## Mus musculus Hnrnph1 (Heterogeneous nuclear ribonucleoprotein H) (entries 1 to 249 of 498)

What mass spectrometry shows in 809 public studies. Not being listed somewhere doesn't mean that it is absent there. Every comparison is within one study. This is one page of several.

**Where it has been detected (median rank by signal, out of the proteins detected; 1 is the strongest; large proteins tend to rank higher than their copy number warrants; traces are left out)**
• retinal progenitor cells — #41 of 4700 (1 study)
• bone marrow inflammatory monocytes — #65 of 6700 (1 study)
• spermatocytes — #68 of 7000 (1 study)
• orthotopic ovarian tumor — #26 of 930 (1 study)
• posterior presomitic mesoderm — #91 of 7400 (1 study)
• round spermatids — #89 of 6100 (2 studies, 65 to 110)
• anterior presomitic mesoderm — #100 of 7500 (1 study)
• dentate gyrus granule cell layer — #74 of 3700 (1 study)
• cortical thymic epithelial cells — #66 of 2900 (1 study)
• somites — #110 of 7500 (1 study)
• ovary — #110 of 6900 (2 studies, 60 to 150)
• cortical cultures (Mus musculus with Human alphaherpesvirus 1) — #83 of 4100 (1 study)
• thymus — #120 of 7800 (3 studies, 58 to 220)
• hepatoma cells — #130 of 8600 (1 study)
• tail tendon — #69 of 2300 (1 study)
• neocortex — #100 of 5100 (1 study)
• activated B cells — #130 of 7800 (2 studies, 120 to 150)
• NCU10K cells — #93 of 3600 (1 study)
• bone marrow stromal cells — #44 of 800 (1 study)
• blood progenitor cells — #150 of 8300 (1 study)
• MutuDC cells — #130 of 6400 (1 study)
• Pfa1 cells — #110 of 4100 (1 study)
• bone marrow pro/pre-B cells — #110 of 4200 (1 study)
• neural progenitor cells — #85 of 2400 (3 studies, 76 to 160)
• embryonic cerebral cortex — #140 of 6200 (2 studies, 72 to 210)
• dentate gyrus — #120 of 4700 (1 study)
• iKras PDAC cells — #130 of 5100 (1 study)
• AML cells — #140 of 5600 (1 study)
• fibroblasts — #160 of 6400 (2 studies, 120 to 200)
• renal proximal tubule cells — #91 of 2000 (1 study)
• astrocytes — #170 of 6800 (2 studies, 140 to 190)
• Neuro-2a cells — #150 of 5200 (4 studies, 70 to 470)
• γδT17 cells — #160 of 6100 (1 study)
• cytotoxic T cells — #170 of 6600 (5 studies, 160 to 290)
• microglia — #160 of 5600 (10 studies, middle half 120 to 290)
• head — #160 of 5800 (1 study)
• neural retina — #170 of 6200 (2 studies, 61 to 270)
• mast cells — #170 of 6600 (1 study)
• mIMCD-3 cells — #150 of 5100 (2 studies, 120 to 180)
• small cell lung cancer cells — #170 of 5700 (1 study)
• glomerular endothelial cells — #140 of 4000 (1 study)
• C2C12 myoblasts — #95 of 1700 (1 study)
• C2C12 cells — #180 of 6100 (2 studies, 140 to 220)
• cerebral microvessels — #110 of 2300 (1 study)
• intestinal organoids — #170 of 4600 (3 studies, 140 to 1600)
• rod photoreceptors — #80 of 1100 (1 study)
• muscle satellite cells — #130 of 2700 (1 study)
• Ba/F3 cells — #180 of 4900 (3 studies, 160 to 600)
• liver endothelial cells — #160 of 4100 (1 study)
• kidney medullary cells — #170 of 4200 (1 study)
• cortical cultures — #130 of 2700 (2 studies, 110 to 160)
• B cells — #200 of 6000 (3 studies, 160 to 250)
• hippocampal neurons — #240 of 8000 (1 study)
• IMG microglial cells — #230 of 7700 (2 studies, 170 to 300)
• cortical GFP-negative cells — #170 of 3900 (2 studies, 150 to 180)
• embryo head — #240 of 7400 (1 study)
• hematopoietic progenitor cells — #220 of 6600 (1 study)
• hippocampal CA pyramidal cell layer — #170 of 3800 (1 study)
• MIN6 cells — #210 of 5600 (2 studies, 180 to 230)
• bEnd.3 cells — #200 of 5300 (2 studies, 130 to 280)
• neural stem cells — #180 of 3600 (4 studies, 120 to 230)
• T-cell blasts — #190 of 4100 (1 study)
• gastruloids — #210 of 5000 (1 study)
• pluripotent stem cells — #260 of 7000 (1 study)
• primary myoblasts — #230 of 5000 (2 studies, 100 to 360)
• mesangial cells — #190 of 3500 (1 study)
• cortical neurons — #230 of 4700 (7 studies, 82 to 800)
• preMegE bone marrow progenitors — #220 of 4200 (1 study)
• cone photoreceptors — #110 of 1100 (1 study)
• testis — #250 of 5500 (8 studies, middle half 220 to 620)
• lung tumor — #240 of 5000 (2 studies, 120 to 360)
• fetal liver HSPCs — #210 of 3800 (1 study)
• hematopoietic stem cells — #140 of 1500 (3 studies, 79 to 340)
• Hoxb8 progenitor cells — #240 of 4800 (1 study)
• lung adenocarcinoma cells — #260 of 5500 (1 study)
• granulosa cells — #200 of 3200 (1 study)
• blastocyst — #230 of 4200 (5 studies, 120 to 480)
• retina — #200 of 3000 (16 studies, middle half 130 to 450)
• cultured microglia — #300 of 7000 (1 study)
• pancreatic cancer cells — #310 of 7100 (1 study)
• lung endothelial cells — #110 of 900 (1 study)
• cardiac outflow tract — #300 of 6200 (1 study)
• suprachiasmatic nucleus — #150 of 1500 (1 study)
• spleen — #290 of 6100 (13 studies, middle half 230 to 530)
• spinal cord macrophages — #350 of 8400 (1 study)
• cancer-associated fibroblasts — #280 of 5500 (1 study)
• intestinal epithelial cells — #330 of 7300 (1 study)
• pericytes — #270 of 5000 (1 study)
• pre-B cells — #210 of 3000 (2 studies, 96 to 330)
• heart endothelial cells — #110 of 820 (1 study)
• pancreatic beta cells — #210 of 2700 (2 studies, 100 to 310)
• Y1 cells — #230 of 3400 (1 study)
• sublingual gland — #250 of 3900 (1 study)
• BV-2 cells — #310 of 6000 (5 studies, 230 to 930)
• distal colon — #310 of 6000 (1 study)
• Pfa1 embryonic fibroblasts — #180 of 1900 (1 study)
• induced regulatory T cells — #260 of 3800 (1 study)
• cortico-hippocampal neurons — #260 of 3800 (1 study)
• mixed forebrain culture — #240 of 3300 (1 study)
• blood myeloid cells — #330 of 6000 (1 study)
• immortalized macrophages — #300 of 4900 (1 study)
• calvarial osteoblasts — #300 of 4800 (1 study)
• proximal colon — #330 of 5900 (1 study)
• TtT/GF cells — #190 of 2000 (1 study)
• preCFU-E bone marrow progenitors — #290 of 4400 (1 study)
• leukemia stem cells — #340 of 6100 (2 studies, 330 to 350)
• kidney abscess (Mus musculus with Staphylococcus aureus) — #200 of 2100 (1 study)
• activated T cells — #210 of 2300 (1 study)
• embryonic fibroblasts — #300 of 4700 (25 studies, middle half 200 to 350)
• LLC cells — #330 of 5500 (1 study)
• CD8+ T cells — #350 of 6100 (14 studies, middle half 240 to 560)
• spleen B cells — #350 of 5900 (2 studies, 180 to 530)
• activated splenocytes — #330 of 5000 (1 study)
• pancreatic cancer organoids — #330 of 5100 (1 study)
• pancreatic islets — #350 of 5700 (6 studies, 190 to 1100)
• cerebellum — #280 of 3600 (11 studies, middle half 220 to 770)
• colon (Mus musculus with Citrobacter rodentium) — #330 of 4700 (1 study)
• lymph node T cells — #400 of 7000 (1 study)
• large intestine — #410 of 7300 (1 study)
• skeletal muscle endothelial cells — #140 of 810 (1 study)
• spinal cord stem cell cultures — #340 of 4900 (1 study)
• peritoneal macrophages — #400 of 6800 (1 study)
• intestinal crypt (Paneth cell-enriched) — #150 of 1000 (1 study)
• 3T3-L1 adipocytes — #270 of 3000 (1 study)
• natural killer cells — #340 of 4600 (1 study)
• naive CD8+ T cells — #340 of 4700 (2 studies, 330 to 360)
• splenic red pulp macrophages — #400 of 6400 (1 study)
• neuroblastoma tumor — #450 of 8200 (2 studies, 120 to 780)
• pancreatic epithelial cells — #370 of 5400 (1 study)
• osteoclasts — #300 of 3400 (1 study)
• kidney glomerulus — #480 of 8800 (1 study)
• marginal zone B cells — #360 of 4900 (1 study)
• splenic marginal zone B cells — #360 of 4900 (1 study)
• tenocytes — #410 of 6200 (1 study)
• circle of Willis — #330 of 4000 (1 study)
• small intestine — #410 of 6000 (2 studies, 310 to 520)
• blood basophils — #330 of 3700 (1 study)
• Hepa 1-6 cells — #420 of 6100 (2 studies, 190 to 650)
• visceral adipose tissue — #430 of 6300 (2 studies, 270 to 580)
• CD4+ T cells — #420 of 6100 (9 studies, middle half 310 to 680)
• mammary tumor cells — #280 of 2700 (1 study)
• spleen T cells — #320 of 3300 (1 study)
• T cells — #400 of 5100 (4 studies, 210 to 770)
• embryonic stem cells — #400 of 5000 (25 studies, middle half 290 to 530)
• lung fibroblasts — #480 of 7100 (1 study)
• bone marrow monocytes — #360 of 4100 (1 study)
• mammary xenograft tumor (Homo sapiens with Mus musculus) — #520 of 8100 (1 study)
• abscess interface (Mus musculus with Staphylococcus aureus) — #270 of 2200 (1 study)
• oocytes and preimplantation embryos — #300 of 2600 (1 study)
• forebrain — #400 of 4700 (2 studies, 400 to 410)
• cochlea — #220 of 1300 (1 study)
• subcutaneous white adipose tissue — #460 of 5900 (2 studies, 350 to 580)
• subcutaneous adipose tissue — #480 of 6200 (2 studies, 390 to 570)
• primary neurons — #430 of 5000 (2 studies, 220 to 640)
• J774A.1 cells — #470 of 5900 (1 study)
• glomerulus — #400 of 4100 (4 studies, 250 to 790)
• bone marrow — #420 of 4400 (4 studies, 300 to 750)
• ML-1 cells — #520 of 7000 (1 study)
• thoracic aorta — #420 of 4400 (2 studies, 350 to 480)
• splenic CD4+ T cells — #260 of 1700 (1 study)
• LM3 cells — #480 of 5800 (1 study)
• stomach — #560 of 7700 (3 studies, 360 to 600)
• pulmonary artery smooth muscle cells — #300 of 2200 (1 study)
• embryo — #480 of 5400 (2 studies, 180 to 780)
• B16 cells — #500 of 5600 (1 study)
• Th2 cells — #570 of 7200 (2 studies, 220 to 920)
• pancreas — #560 of 7000 (3 studies, 530 to 1200)
• embryonic heart ventricle — #150 of 500 (1 study)
• jejunum — #510 of 5400 (3 studies, 180 to 920)
• lung — #490 of 5000 (22 studies, middle half 360 to 710)
• RAW264.7 cells — #490 of 4900 (5 studies, 160 to 710)
• hepatocellular carcinoma tumor — #230 of 1100 (1 study)
• NIH-3T3 cells — #460 of 4300 (9 studies, middle half 280 to 530)
• femur — #430 of 3700 (2 studies, 280 to 580)
• gonadal white adipocytes — #620 of 7600 (1 study)
• lung tumor-derived cells — #300 of 1800 (1 study)
• AML12 cells — #440 of 3900 (2 studies, 190 to 690)
• ileum — #440 of 3800 (2 studies, 290 to 590)
• lineage-negative bone marrow cells — #450 of 4000 (1 study)
• BMA3.1A7 cells — #530 of 5500 (1 study)
• Hoxb8-derived neutrophils — #450 of 3900 (1 study)
• back skin — #440 of 3600 (1 study)
• liver-recruited macrophages — #490 of 4600 (1 study)
• gonadal adipose tissue — #580 of 6400 (1 study)
• forearm bone — #590 of 6400 (1 study)
• MPC3 cells — #370 of 2500 (1 study)
• peritoneal exudate cells — #510 of 4700 (1 study)
• trachea — #260 of 1300 (1 study)
• hippocampal slice culture — #320 of 1800 (1 study)
• RIL-175 cells — #340 of 1900 (1 study)
• Th17 cells — #520 of 4600 (2 studies, 490 to 560)
• GT1-7 cells — #480 of 3700 (1 study)
• cardiac endothelial cells — #360 of 2100 (1 study)
• immortalized bone marrow-derived macrophages — #530 of 4400 (5 studies, 220 to 770)
• podocytes — #590 of 5500 (2 studies, 210 to 960)
• cecum — #520 of 4200 (1 study)
• pelvis — #640 of 6100 (1 study)
• Renca cells — #250 of 920 (1 study)
• submandibular gland — #510 of 3900 (1 study)
• cortex — #420 of 2500 (3 studies, 330 to 800)
• bone marrow-derived dendritic cells — #450 of 2900 (2 studies, 260 to 640)
• cultured hippocampal neurons — #560 of 4400 (1 study)
• colon crypt stem cells — #340 of 1600 (1 study)
• CLU177 cells — #550 of 4100 (1 study)
• Paneth cells — #580 of 4600 (1 study)
• skin — #460 of 2600 (4 studies, 240 to 980)
• aorta — #480 of 2800 (6 studies, 330 to 690)
• Paneth cells (Mus musculus with Salmonella enterica) — #610 of 4600 (1 study)
• peritoneal mast cells — #620 of 4700 (1 study)
• kidney cortex — #380 of 1800 (1 study)
• E0771 cells — #710 of 6000 (1 study)
• macrophages — #690 of 5500 (2 studies, 300 to 1100)
• colon tuft cells — #270 of 830 (1 study)
• colon — #540 of 3300 (12 studies, middle half 480 to 690)
• seminal vesicle — #220 of 560 (1 study)
• skin fibroblasts — #700 of 5400 (1 study)
• 8-cell embryo — #600 of 3900 (2 studies, 550 to 650)
• EpH4 cells — #410 of 1800 (1 study)
• reprogrammed hepatocytes — #610 of 3800 (1 study)
• spinal cord — #570 of 3300 (6 studies, 210 to 1700)
• colon absorptive progenitor cells — #400 of 1600 (1 study)
• morula — #570 of 3300 (3 studies, 220 to 650)
• colon enterocytes — #390 of 1500 (1 study)
• LSK hematopoietic stem and progenitor cells — #400 of 1500 (1 study)
• colon secretory progenitor cells — #340 of 1100 (1 study)
• intestine — #800 of 6000 (4 studies, 300 to 1300)
• late 1-cell embryo — #740 of 5200 (2 studies, 510 to 980)
• intestinal smooth muscle — #320 of 960 (1 study)
• back skin dermis — #450 of 1900 (1 study)
• plantaris muscle — #180 of 300 (1 study)
• nucleus pulposus — #700 of 4300 (1 study)
• kidney — #770 of 5100 (23 studies, middle half 590 to 1400)
• hypothalamus — #650 of 3600 (8 studies, middle half 500 to 830)
• prostate — #610 of 3100 (2 studies, 530 to 680)
• hippocampus — #700 of 4100 (45 studies, middle half 470 to 1100)
• intestinal villus — #360 of 1000 (1 study)
• brain — #720 of 4200 (42 studies, middle half 450 to 1300)
• calvaria — #760 of 4600 (1 study)
• late 2-cell embryo — #820 of 5200 (2 studies, 590 to 1000)
• nucleus accumbens — #490 of 1900 (3 studies, 420 to 1400)
• sciatic nerve — #660 of 3300 (3 studies, 460 to 1100)
• dorsal root ganglion macrophages — #500 of 1900 (1 study)
• bone marrow-derived macrophages (Mus musculus with Mycobacterium avium) — #540 of 2100 (1 study)
• Hoxb8-derived macrophages — #760 of 4300 (1 study)
• ventral mesencephalon — #450 of 1500 (1 study)
• MII oocytes — #860 of 5200 (3 studies, 690 to 970)
• forepaw — #700 of 3500 (1 study)
• medial forebrain bundle — #460 of 1500 (1 study)
• brown adipose tissue — #690 of 3300 (9 studies, middle half 560 to 790)